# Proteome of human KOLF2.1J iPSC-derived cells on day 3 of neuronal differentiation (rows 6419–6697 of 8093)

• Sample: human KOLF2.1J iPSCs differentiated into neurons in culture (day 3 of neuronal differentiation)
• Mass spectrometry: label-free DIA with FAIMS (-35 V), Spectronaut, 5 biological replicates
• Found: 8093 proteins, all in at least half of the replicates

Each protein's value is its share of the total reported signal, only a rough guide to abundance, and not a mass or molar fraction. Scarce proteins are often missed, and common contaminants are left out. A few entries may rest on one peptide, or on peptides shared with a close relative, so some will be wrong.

• ATF6B Cyclic AMP-dependent transcription factor ATF-6 beta  7.8 ppm
• KLF7 Krueppel-like factor 7  7.8 ppm
• ARHGAP19 Rho GTPase-activating protein 19  7.8 ppm
• SLX4 Structure-specific endonuclease subunit SLX4  7.7 ppm
• SWAP70 Switch-associated protein 70  7.7 ppm
• RAB43 Ras-related protein Rab-43  7.7 ppm
• ZNF302 Zinc finger protein 302  7.7 ppm
• PCDHA4 Protocadherin alpha-4  7.7 ppm
• WDR35 WD repeat-containing protein 35  7.7 ppm
• ABCC4 ATP-binding cassette sub-family C member 4  7.7 ppm
• ATG14 Beclin 1-associated autophagy-related key regulator  7.7 ppm
• ENOSF1 Mitochondrial enolase superfamily member 1  7.7 ppm
• KLHL24 Kelch-like protein 24  7.7 ppm
• VSNL1 Visinin-like protein 1  7.7 ppm
• PABPC5 Polyadenylate-binding protein 5  7.7 ppm
• DOLK Dolichol kinase  7.7 ppm
• ZBTB17 Zinc finger and BTB domain-containing protein 17  7.7 ppm
• C11orf96 Uncharacterized protein C11orf96  7.7 ppm
• WDR47 WD repeat-containing protein 47  7.7 ppm
• OLFM1 Noelin  7.7 ppm
• CCDC43 Coiled-coil domain-containing protein 43  7.7 ppm
• L1RE1 LINE-1 retrotransposable element ORF1 protein  7.7 ppm
• CFAP410 Cilia- and flagella-associated protein 410  7.7 ppm
• HSD11B2 11-beta-hydroxysteroid dehydrogenase type 2  7.7 ppm
• DIS3L DIS3-like exonuclease 1  7.7 ppm
• AMDHD2 N-acetylglucosamine-6-phosphate deacetylase  7.7 ppm
• TMEM9B Transmembrane protein 9B  7.7 ppm
• CA3 Carbonic anhydrase 3  7.7 ppm
• ANO10 Anoctamin-10  7.6 ppm
• ZHX1 Zinc fingers and homeoboxes protein 1  7.6 ppm
• MKNK2 MAP kinase-interacting serine/threonine-protein kinase 2  7.6 ppm
• RICTOR Rapamycin-insensitive companion of mTOR  7.6 ppm
• ZFHX3 Zinc finger homeobox protein 3  7.6 ppm
• PIGA Phosphatidylinositol N-acetylglucosaminyltransferase subunit A  7.6 ppm
• ARHGAP44 Rho GTPase-activating protein 44  7.6 ppm
• BCL9 B-cell CLL/lymphoma 9 protein  7.6 ppm
• FUNDC2 FUN14 domain-containing protein 2  7.6 ppm
• FHOD1 FH1/FH2 domain-containing protein 1  7.6 ppm
• GABBR2 Gamma-aminobutyric acid type B receptor subunit 2  7.6 ppm
• HPDL 4-hydroxyphenylpyruvate dioxygenase-like protein  7.6 ppm
• SKIL Ski-like protein  7.6 ppm
• ADAM22 Disintegrin and metalloproteinase domain-containing protein 22  7.6 ppm
• TMEM131L Transmembrane protein 131-like  7.6 ppm
• ILRUN Protein ILRUN  7.6 ppm
• TPD52 Tumor protein D52  7.6 ppm
• SCRN3 Secernin-3  7.6 ppm
• DDX11L8 Putative ATP-dependent DNA helicase DDX11-like protein 8  7.6 ppm
• SPART Spartin  7.6 ppm
• ARHGEF26 Rho guanine nucleotide exchange factor 26  7.6 ppm
• ECD Protein ecdysoneless homolog  7.5 ppm
• GGT5 Glutathione hydrolase 5 proenzyme  7.5 ppm
• CEND1 Cell cycle exit and neuronal differentiation protein 1  7.5 ppm
• SH2B2 SH2B adapter protein 2  7.5 ppm
• ZKSCAN4 Zinc finger protein with KRAB and SCAN domains 4  7.5 ppm
• TFPT TCF3 fusion partner  7.5 ppm
• BMPR1A Bone morphogenetic protein receptor type-1A  7.5 ppm
• FBH1 F-box DNA helicase 1  7.5 ppm
• HMGA2 High mobility group protein HMGI-C  7.5 ppm
• TOR1B Torsin-1B  7.5 ppm
• DIAPH3 Protein diaphanous homolog 3  7.5 ppm
• AKAP11 A-kinase anchor protein 11  7.5 ppm
• FZD3 Frizzled-3  7.5 ppm
• ZNF664 Zinc finger protein 664  7.5 ppm
• SFN 14-3-3 protein sigma  7.5 ppm
• ZRSR2P1/ZRSR2 U2 small nuclear ribonucleoprotein auxiliary factor 35 kDa subunit-related protein 1  7.5 ppm
• ASPM Abnormal spindle-like microcephaly-associated protein  7.5 ppm
• SLC18A3 Vesicular acetylcholine transporter  7.4 ppm
• PLEKHA1 Pleckstrin homology domain-containing family A member 1  7.4 ppm
• ANKRD28 Serine/threonine-protein phosphatase 6 regulatory ankyrin repeat subunit A  7.4 ppm
• SLC25A26 Mitochondrial S-adenosylmethionine carrier protein  7.4 ppm
• BCOR BCL-6 corepressor  7.4 ppm
• UBAC1 Ubiquitin-associated domain-containing protein 1  7.4 ppm
• ATP7B Copper-transporting ATPase 2  7.4 ppm
• GXYLT1 Glucoside xylosyltransferase 1  7.4 ppm
• FBXO45 F-box/SPRY domain-containing protein 1  7.4 ppm
• RAB11FIP2 Rab11 family-interacting protein 2  7.4 ppm
• STX10 Syntaxin-10  7.4 ppm
• AADAT Kynurenine/alpha-aminoadipate aminotransferase, mitochondrial  7.4 ppm
• UPP1 Uridine phosphorylase 1  7.4 ppm
• ZNF518B Zinc finger protein 518B  7.4 ppm
• ARHGEF16 Rho guanine nucleotide exchange factor 16  7.4 ppm
• CKAP2L Cytoskeleton-associated protein 2-like  7.4 ppm
• CCDC152 Coiled-coil domain-containing protein 152  7.4 ppm
• SKA1 SKA complex subunit 1  7.4 ppm
• CANT1 Soluble calcium-activated nucleotidase 1  7.4 ppm
• RBSN Rabenosyn-5  7.4 ppm
• KANK1 KN motif and ankyrin repeat domain-containing protein 1  7.4 ppm
• DNAJC5 DnaJ homolog subfamily C member 5  7.4 ppm
• ZNF799/ZNF443 Zinc finger protein 799  7.4 ppm
• SEMA3A Semaphorin-3A  7.4 ppm
• ACD Adrenocortical dysplasia protein homolog  7.4 ppm
• ZFYVE21 Zinc finger FYVE domain-containing protein 21  7.4 ppm
• USF2 Upstream stimulatory factor 2  7.4 ppm
• CCDC77 Coiled-coil domain-containing protein 77  7.4 ppm
• RAD51D DNA repair protein RAD51 homolog 4  7.4 ppm
• SERAC1 Protein SERAC1  7.4 ppm
• ISL1 Insulin gene enhancer protein ISL-1  7.3 ppm
• VPS13A Intermembrane lipid transfer protein VPS13A  7.3 ppm
• MTMR3 Phosphatidylinositol-3,5-bisphosphate 3-phosphatase MTMR3  7.3 ppm
• SSH1 Protein phosphatase Slingshot homolog 1  7.3 ppm
• CEP135 Centrosomal protein of 135 kDa  7.3 ppm
• MYLK Myosin light chain kinase, smooth muscle  7.3 ppm
• HDDC2 5'-deoxynucleotidase HDDC2  7.3 ppm
• SYAP1 Synapse-associated protein 1  7.3 ppm
• TMEM222 Transmembrane protein 222  7.3 ppm
• IFT74 Intraflagellar transport protein 74 homolog  7.3 ppm
• CRADD Death domain-containing protein CRADD  7.3 ppm
• MYL7 Myosin light chain 7  7.3 ppm
• GALNT11 Polypeptide N-acetylgalactosaminyltransferase 11  7.3 ppm
• ZBTB14 Zinc finger and BTB domain-containing protein 14  7.3 ppm
• R3HDM4 R3H domain-containing protein 4  7.3 ppm
• ZNF185 Zinc finger protein 185 with LIM domain  7.3 ppm
• SETD1B Histone-lysine N-methyltransferase SETD1B  7.3 ppm
• AVEN Cell death regulator Aven  7.3 ppm
• ATP13A3 Polyamine-transporting ATPase 13A3  7.3 ppm
• DENND1A DENN domain-containing protein 1A  7.3 ppm
• AKTIP AKT-interacting protein  7.3 ppm
• ZNF134 Zinc finger protein 134  7.3 ppm
• UBXN2A UBX domain-containing protein 2A  7.2 ppm
• FAM111B Serine protease FAM111B  7.2 ppm
• STEEP1 STING ER exit protein  7.2 ppm
• CLCN6 H(+)/Cl(-) exchange transporter 6  7.2 ppm
• CPEB3 Cytoplasmic polyadenylation element-binding protein 3  7.2 ppm
• CABIN1 Calcineurin-binding protein cabin-1  7.2 ppm
• EXD2 Exonuclease 3'-5' domain-containing protein 2  7.2 ppm
• ATP13A2 Polyamine-transporting ATPase 13A2  7.2 ppm
• HAUS2 HAUS augmin-like complex subunit 2  7.2 ppm
• ASB6 Ankyrin repeat and SOCS box protein 6  7.2 ppm
• PDE5A cGMP-specific 3',5'-cyclic phosphodiesterase  7.2 ppm
• GLI4 Zinc finger protein GLI4  7.2 ppm
• GTF2IRD1 General transcription factor II-I repeat domain-containing protein 1  7.2 ppm
• CALCOCO1 Calcium-binding and coiled-coil domain-containing protein 1  7.2 ppm
• PRKAB2 5'-AMP-activated protein kinase subunit beta-2  7.2 ppm
• ZUP1 Zinc finger-containing ubiquitin peptidase 1  7.2 ppm
• GGT7 Glutathione hydrolase 7  7.2 ppm
• DMRTA1 Doublesex- and mab-3-related transcription factor A1  7.2 ppm
• MCTS2 Malignant T-cell-amplified sequence 2  7.2 ppm
• MARCHF6 E3 ubiquitin-protein ligase MARCHF6  7.2 ppm
• PCDH1 Protocadherin-1  7.2 ppm
• GNB1L Guanine nucleotide-binding protein subunit beta-like protein 1  7.2 ppm
• UTY Histone demethylase UTY  7.2 ppm
• RRN3P2/RRN3 Putative RRN3-like protein RRN3P2  7.2 ppm
• ATXN7L2 Ataxin-7-like protein 2  7.2 ppm
• FAM210B Protein FAM210B, mitochondrial  7.2 ppm
• ABHD6 Monoacylglycerol lipase ABHD6  7.2 ppm
• EURL Protein EURL homolog  7.1 ppm
• SMARCA2 SWI/SNF-related matrix-associated actin-dependent regulator of chromatin subfamily A member 2  7.1 ppm
• SLC1A2 Excitatory amino acid transporter 2  7.1 ppm
• PPP3CC Serine/threonine-protein phosphatase 2B catalytic subunit gamma isoform  7.1 ppm
• SETD7 Histone-lysine N-methyltransferase SETD7  7.1 ppm
• ZBTB24 Zinc finger and BTB domain-containing protein 24  7.1 ppm
• SFXN3 Sideroflexin-3  7.1 ppm
• ADGRL3 Adhesion G protein-coupled receptor L3  7.1 ppm
• MAPDA N6-Methyl-AMP deaminase  7.1 ppm
• COQ3 Ubiquinone biosynthesis O-methyltransferase, mitochondrial  7.1 ppm
• LIPG Endothelial lipase  7.1 ppm
• TRPM4 Transient receptor potential cation channel subfamily M member 4  7.1 ppm
• MFSD14B Hippocampus abundant transcript-like protein 1  7.1 ppm
• RAB33A Ras-related protein Rab-33A  7.1 ppm
• TRNAU1AP tRNA selenocysteine 1-associated protein 1  7.1 ppm
• TMCC1 Transmembrane and coiled-coil domains protein 1  7.1 ppm
• SCPEP1 Retinoid-inducible serine carboxypeptidase  7.1 ppm
• CLSPN Claspin  7.1 ppm
• SPRY2 Protein sprouty homolog 2  7.1 ppm
• ATP8B2 Phospholipid-transporting ATPase ID  7 ppm
• HECTD2 Probable E3 ubiquitin-protein ligase HECTD2  7 ppm
• HINT1 Adenosine 5'-monophosphoramidase HINT1  7 ppm
• ANKRD50 Ankyrin repeat domain-containing protein 50  7 ppm
• POLE2 DNA polymerase epsilon subunit 2  7 ppm
• PPHLN1 Periphilin-1  7 ppm
• RREB1 Ras-responsive element-binding protein 1  7 ppm
• E2F4 Transcription factor E2F4  7 ppm
• GNG12 Guanine nucleotide-binding protein G(I)/G(S)/G(O) subunit gamma-12  7 ppm
• MED12L Mediator of RNA polymerase II transcription subunit 12-like protein  7 ppm
• TMEM219 Insulin-like growth factor-binding protein 3 receptor  7 ppm
• DIABLO Diablo IAP-binding mitochondrial protein  7 ppm
• SNTA1 Alpha-1-syntrophin  7 ppm
• CHFR E3 ubiquitin-protein ligase CHFR  7 ppm
• KIF3A Kinesin-like protein KIF3A  7 ppm
• RALGPS2 Ras-specific guanine nucleotide-releasing factor RalGPS2  7 ppm
• RGS12 Regulator of G-protein signaling 12  7 ppm
• RNF169 E3 ubiquitin-protein ligase RNF169  7 ppm
• INPP5E Phosphatidylinositol polyphosphate 5-phosphatase type IV  7 ppm
• FBRS Fibrosin  6.9 ppm
• LCOR Ligand-dependent corepressor  6.9 ppm
• RAB15 Ras-related protein Rab-15  6.9 ppm
• KCT2 Keratinocyte-associated transmembrane protein 2  6.9 ppm
• STK33 Serine/threonine-protein kinase 33  6.9 ppm
• IFT122 Intraflagellar transport protein 122 homolog  6.9 ppm
• ZDHHC13 Palmitoyltransferase ZDHHC13  6.9 ppm
• MBD4 Methyl-CpG-binding domain protein 4  6.9 ppm
• ASAP2 Arf-GAP with SH3 domain, ANK repeat and PH domain-containing protein 2  6.9 ppm
• CDPF1 Cysteine-rich DPF motif domain-containing protein 1  6.9 ppm
• MPP1 55 kDa erythrocyte membrane protein  6.9 ppm
• SNX7 Sorting nexin-7  6.9 ppm
• ACVR1B Activin receptor type-1B  6.9 ppm
• POU3F1 POU domain, class 3, transcription factor 1  6.9 ppm
• TRAPPC10 Trafficking protein particle complex subunit 10  6.9 ppm
• PCNX3 Pecanex-like protein 3  6.9 ppm
• TSPAN13 Tetraspanin-13  6.9 ppm
• MACO1 Macoilin  6.9 ppm
• NCOA6 Nuclear receptor coactivator 6  6.9 ppm
• SPDL1 Protein Spindly  6.9 ppm
• PRKCG Protein kinase C gamma type  6.9 ppm
• ZDBF2 DBF4-type zinc finger-containing protein 2  6.9 ppm
• CHST12 Carbohydrate sulfotransferase 12  6.9 ppm
• ZBTB43 Zinc finger and BTB domain-containing protein 43  6.9 ppm
• ADARB2 Double-stranded RNA-specific editase B2  6.9 ppm
• SYNJ2 Synaptojanin-2  6.9 ppm
• LMBRD2 G-protein coupled receptor-associated protein LMBRD2  6.9 ppm
• RHBDL3 Rhomboid-related protein 3  6.9 ppm
• KRT7 Keratin, type II cytoskeletal 7  6.9 ppm
• OBI1 ORC ubiquitin ligase 1  6.9 ppm
• NDST2 Bifunctional heparan sulfate N-deacetylase/N-sulfotransferase 2  6.8 ppm
• ARFRP1 ADP-ribosylation factor-related protein 1  6.8 ppm
• SLC35A2 UDP-galactose translocator  6.8 ppm
• PYROXD1 Pyridine nucleotide-disulfide oxidoreductase domain-containing protein 1  6.8 ppm
• CERS6 Ceramide synthase 6  6.8 ppm
• RAB40C Ras-related protein Rab-40C  6.8 ppm
• FCHO2 F-BAR domain only protein 2  6.8 ppm
• KCTD2 BTB/POZ domain-containing protein KCTD2  6.8 ppm
• DEPDC5 GATOR1 complex protein DEPDC5  6.8 ppm
• VPS37A Vacuolar protein sorting-associated protein 37A  6.8 ppm
• CEP170B Centrosomal protein of 170 kDa protein B  6.8 ppm
• MACROD1 ADP-ribose glycohydrolase MACROD1  6.8 ppm
• TAX1BP1 Tax1-binding protein 1  6.8 ppm
• CASC3 Protein CASC3  6.8 ppm
• SLC35D2 Nucleotide sugar transporter SLC35D2  6.8 ppm
• CAMSAP3 Calmodulin-regulated spectrin-associated protein 3  6.8 ppm
• SYN1 Synapsin-1  6.8 ppm
• HOOK2 Protein Hook homolog 2  6.8 ppm
• RABEP2 Rab GTPase-binding effector protein 2  6.8 ppm
• NACC2 Nucleus accumbens-associated protein 2  6.8 ppm
• STAM2 Signal transducing adapter molecule 2  6.8 ppm
• ATAD5 ATPase family AAA domain-containing protein 5  6.8 ppm
• GPRC5B G-protein coupled receptor family C group 5 member B  6.8 ppm
• PPM1L Protein phosphatase 1L  6.8 ppm
• GPR50 Melatonin-related receptor  6.8 ppm
• SLF1 SMC5-SMC6 complex localization factor protein 1  6.7 ppm
• DHX32 Putative pre-mRNA-splicing factor ATP-dependent RNA helicase DHX32  6.7 ppm
• ERBB2 Receptor tyrosine-protein kinase erbB-2  6.7 ppm
• CELF5 CUGBP Elav-like family member 5  6.7 ppm
• MARCHF7 E3 ubiquitin-protein ligase MARCHF7  6.7 ppm
• UBE2J2 Ubiquitin-conjugating enzyme E2 J2  6.7 ppm
• CYP2U1 Cytochrome P450 2U1  6.7 ppm
• FBXL15 F-box/LRR-repeat protein 15  6.7 ppm
• PTPRZ1 Receptor-type tyrosine-protein phosphatase zeta  6.7 ppm
• ABRAXAS1 BRCA1-A complex subunit Abraxas 1  6.7 ppm
• SPRED2 Sprouty-related, EVH1 domain-containing protein 2  6.7 ppm
• RB1CC1 RB1-inducible coiled-coil protein 1  6.7 ppm
• IL17RA Interleukin-17 receptor A  6.7 ppm
• ITM2C Integral membrane protein 2C  6.7 ppm
• DENND4A C-myc promoter-binding protein  6.7 ppm
• RPS6KA4 Ribosomal protein S6 kinase alpha-4  6.7 ppm
• ABCB10 ATP-binding cassette sub-family B member 10, mitochondrial  6.7 ppm
• KIAA0513 Uncharacterized protein KIAA0513  6.7 ppm
• MELTF Melanotransferrin  6.7 ppm
• CTC1 CST complex subunit CTC1  6.7 ppm
• CAMK2B Calcium/calmodulin-dependent protein kinase type II subunit beta  6.7 ppm
• FAM241B Protein FAM241B  6.7 ppm
• NAPEPLD N-acyl-phosphatidylethanolamine-hydrolyzing phospholipase D  6.7 ppm
• ELL RNA polymerase II elongation factor ELL  6.7 ppm
• TEX2 Testis-expressed protein 2  6.7 ppm
• ELAC1 Zinc phosphodiesterase ELAC protein 1  6.7 ppm
• DUSP23 Dual specificity protein phosphatase 23  6.7 ppm
• PLXNA3 Plexin-A3  6.6 ppm
• TNS1 Tensin-1  6.6 ppm
• PEX16 Peroxisomal membrane protein PEX16  6.6 ppm
• KLHL11 Kelch-like protein 11  6.6 ppm
• SAPCD2 Suppressor APC domain-containing protein 2  6.6 ppm
• OCLN Occludin  6.6 ppm
• C1GALT1 Glycoprotein-N-acetylgalactosamine 3-beta-galactosyltransferase 1  6.6 ppm
• CRISPLD1 Cysteine-rich secretory protein LCCL domain-containing 1  6.6 ppm
• MAPK8IP1 C-Jun-amino-terminal kinase-interacting protein 1  6.6 ppm
• AP4E1 AP-4 complex subunit epsilon-1  6.6 ppm
• NRBP2 Nuclear receptor-binding protein 2  6.6 ppm
• NECTIN1 Nectin-1  6.6 ppm
• CHRDL1 Chordin-like protein 1  6.6 ppm
• STK40 Serine/threonine-protein kinase 40  6.6 ppm